Title: Rattus norvegicus Slc25a11 Mitochondrial 2-oxoglutarate/malate carrier protein [P97700]

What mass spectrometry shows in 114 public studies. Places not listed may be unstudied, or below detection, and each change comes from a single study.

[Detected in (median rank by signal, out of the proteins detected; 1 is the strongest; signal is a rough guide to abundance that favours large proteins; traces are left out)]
- kidney tubules	#160 of 5900 (1 study)
- left atrium	#160 of 5600 (1 study)
- right atrium	#160 of 5700 (1 study)
- frontal cortex	#190 of 5800 (2 studies, 180 to 200)
- cerebral cortex	#170 of 3900 (1 study)
- atrial cardiomyocytes	#200 of 4400 (1 study)
- nucleus accumbens	#230 of 5900 (2 studies, 190 to 280)
- right ventricle	#170 of 3200 (2 studies, 150 to 190)
- left ventricle	#220 of 5400 (1 study)
- glomerulus	#240 of 6200 (1 study)
- heart left ventricle	#180 of 3000 (6 studies, 100 to 240)
- lateral septum	#210 of 3800 (1 study)
- brain	#220 of 3000 (8 studies, middle half 180 to 340)
- hippocampus	#260 of 4200 (10 studies, middle half 220 to 310)
- neocortex	#240 of 3300 (1 study)
- heart ventricle	#200 of 2100 (1 study)
- medial amygdala	#290 of 4500 (1 study)
- heart	#200 of 2100 (14 studies, middle half 120 to 240)
- medial prefrontal cortex	#320 of 4500 (1 study)
- R28 cells	#310 of 4200 (1 study)
- cerebellum molecular layer	#350 of 5100 (1 study)
- cerebellar white matter	#400 of 4900 (1 study)
- spinal cord	#440 of 5500 (4 studies, 230 to 1500)
- kidney	#380 of 4000 (6 studies, 110 to 1000)
- trigeminal ganglion	#460 of 4800 (1 study)
- cochlea	#300 of 2000 (1 study)
- muscle	#260 of 1400 (1 study)
- INS-1E cells	#560 of 6300 (2 studies, 420 to 700)
- submandibular gland	#490 of 4700 (1 study)
- cultured neuronal cells	#570 of 6300 (1 study)
- prostate	#480 of 3900 (1 study)
- plantaris muscle	#270 of 1100 (1 study)
- cardiomyocyte-neuron co-culture	#410 of 2500 (1 study)
- INS-1 832/13 cells	#490 of 3200 (1 study)
- gastrocnemius muscle	#170 of 400 (1 study)
- tibialis anterior muscle	#230 of 640 (1 study)
- primitive heart tube	#780 of 7100 (1 study)
- NR8383 cells	#600 of 3700 (2 studies, 500 to 690)
- ovary	#490 of 2400 (1 study)
- biotube graft	#410 of 1600 (1 study)
- spinal dorsal horn	#430 of 1700 (1 study)
- RCS cells	#620 of 3400 (1 study)
- primary hepatocytes	#500 of 2200 (1 study)
- lung	#820 of 5100 (3 studies, 490 to 3000)
- cardiomyocytes	#680 of 3500 (4 studies, 220 to 1100)
- neurointermediate lobe of pituitary	#1000 of 7400 (2 studies, 660 to 1400)
- skeletal muscle	#630 of 2600 (2 studies, 230 to 1000)
- heart primordium	#1100 of 7200 (1 study)
- liver	#770 of 3300 (12 studies, middle half 620 to 990)
- bone marrow mesenchymal stromal cells	#1200 of 7300 (1 study)
- thymus	#900 of 3800 (1 study)
- astrocytes	#930 of 3700 (1 study)
- NR8383 macrophages	#560 of 1300 (1 study)
- Sertoli cells	#1100 of 4400 (1 study)
- oligodendrocyte precursor cells	#1000 of 3400 (1 study)
- PC12 cells	#1100 of 3600 (1 study)
- cortical neurons	#1100 of 3300 (2 studies, 500 to 1600)
- C6 cells	#630 of 1100 (2 studies, 370 to 900)
- INS-1 cells	#1400 of 5000 (1 study)
- testis	#1200 of 3000 (4 studies, 1000 to 3600)
- cardiac fibroblasts	#1200 of 2800 (1 study)
- colon	#970 of 1800 (1 study)
- spleen	#1200 of 2600 (1 study)
- spermatocytes	#1600 of 4300 (1 study)
- spermatids	#1600 of 4200 (1 study)

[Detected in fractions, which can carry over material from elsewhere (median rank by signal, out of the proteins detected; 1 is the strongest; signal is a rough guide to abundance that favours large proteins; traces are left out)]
- hippocampus, synaptosomes	#57 of 2100 (1 study)
- frontal cortex, synaptosomes	#100 of 6700 (1 study)
- right ventricle, mitochondria	#75 of 2500 (1 study)
- INS-1E cells, nucleus	#170 of 9300 (1 study)
- INS-1E cells, membranes	#200 of 9300 (1 study)
- striatum, membranes	#130 of 2400 (1 study)
- heart, mitochondria	#140 of 790 (1 study)
- hippocampus, synaptoneurosomes	#340 of 3800 (1 study)
- prefrontal cortex, synaptosomes	#240 of 1800 (1 study)
- liver, microsomes	#720 of 5400 (1 study)
- L6 myoblasts, membranes	#1400 of 6200 (1 study)

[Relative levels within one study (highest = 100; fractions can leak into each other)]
- heart 100, brain 99, skeletal muscle 85, kidney 50, down to spleen 6
- kidney 100, skeletal muscle 77, lung 18, testis 14
- brain 100, kidney 71, liver 29, testis 22
- fractions of INS-1E cells: nucleus 100, membranes 54, whole 24, cytoplasm 1

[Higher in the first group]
- angiotumoroids of primary rat breast tumor cells co-cultured with adipose-derived microvascular fragments in low-attachment culture vs spheroids of primary rat breast tumor cells grown in low-attachment culture; angiotumoroid (tumor cells plus microvascular fragments) vs tumor cell spheroid: 1.7x (n=4)
- angiotumoroids of primary rat breast tumor cells co-cultured with adipose-derived microvascular fragments in low-attachment culture vs spheroids of rat adipose-derived microvascular fragments grown in low-attachment culture; angiotumoroid (tumor cells plus microvascular fragments) vs microvascular fragment spheroid: 1.5x (n=4)
- membrane-enriched fraction of rat L6 myoblast cell line differentiated into myotubes; 3 days of differentiation vs undifferentiated myoblasts: 1.5x (n=3)
- membrane-enriched fraction of rat L6 myoblast cell line differentiated into myotubes; 7-day myotubes vs undifferentiated myoblasts: 2.3x (n=3)
- spinal cord of adult Sprague-Dawley rats; cryoapplication spinal cord injury site vs intact (15 h): 1.6x (n=2)

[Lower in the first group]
- heart tissue of rats; myocardial infarction vs sham operation, 15 days after operation: 1.5x (n=3)
- heart tissue of rats; 15 days vs day of myocardial infarction, untreated: 1.6x (n=3)

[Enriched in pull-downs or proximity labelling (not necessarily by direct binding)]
- immunoprecipitates from cultured rat cardiomyocytes; vinculin pull-down vs IgG control: quantified only in Vinculin IP (n=3)
- anti-HA pull-downs from rat INS-1E cells; Tent5a wild-type pull-down vs uninduced control pull-down: 12x (n=4)
- anti-HA pull-downs from rat INS-1E cells; catalytically inactive Tent5a M1 pull-down vs uninduced control pull-down: 33x (n=4)
- RFP-Trap pull-downs from neonatal rat ventricular myocytes; PDE2A2-mCherry pull-down vs mCherry alone: 3.9x (n=3)
- RFP-Trap pull-downs from neonatal rat ventricular myocytes; PDE3A1-mCherry pull-down vs mCherry alone: 2.2x (n=3)

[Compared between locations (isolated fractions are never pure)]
- Rattus norvegicus; brain vs liver: 3.2x higher (n=3)
- Rattus norvegicus; cardiac fibroblasts vs cardiomyocytes: 3.6x lower (n=3)
- Rattus norvegicus INS-1E cells; cytoplasm vs total lysate: 92x lower (n=3)
- Rattus norvegicus INS-1E cells; membrane fraction vs total lysate: 1.8x higher (n=3)
- Rattus norvegicus INS-1E cells; nucleus vs total lysate: 4x higher (n=3)
- Rattus norvegicus; kidney vs lung: 4.1x higher (n=8, technical repeats)
- Rattus norvegicus; kidney vs liver: 2.3x higher (n=3)
- Rattus norvegicus; tubules vs glomeruli, after ex vivo perifusion: 2.3x higher (n=3)
- Rattus norvegicus; liver vs brain: 5.8x lower (n=8, technical repeats)
- Rattus norvegicus; lung vs kidney: 5.9x lower (n=4)
- Rattus norvegicus; skeletal muscle vs liver, both fresh frozen: 3x higher (n=4)
- Rattus norvegicus; testis vs liver, both fresh frozen: 2.9x lower (n=4)
- Rattus norvegicus; testis vs kidney: 7.1x lower (n=4)

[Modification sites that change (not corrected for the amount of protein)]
- S6 phosphorylation (P97700): differentiated rat L6 myotubes; hyperosmotic stress vs untreated: 1.9x higher (n=3)